## Danio rerio Dolichyl-diphosphooligosaccharide--protein glycosyltransferase subunit 2 (rpn2) [F1QFW5]

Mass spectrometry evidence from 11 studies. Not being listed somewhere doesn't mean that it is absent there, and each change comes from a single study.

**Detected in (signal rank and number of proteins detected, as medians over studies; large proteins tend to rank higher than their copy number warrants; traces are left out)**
- PAC2 cells: no. 160 of 6400 (1 study)
- liver: no. 220 of 3000 (2 studies, 200 to 240)
- endothelial cells: no. 250 of 2000 (1 study)
- larva: no. 550 of 3700 (2 studies, 530 to 570)
- larval trunk: no. 750 of 5700 (1 study)
- atrium: no. 780 of 5300 (1 study)
- embryo: no. 480 of 1500 (1 study)
- testis: no. 420 of 1100 (1 study)
- ventricle: no. 1000 of 5000 (1 study)
- sperm: no. 1000 of 4700 (1 study)
- eye: no. 1200 of 2700 (1 study)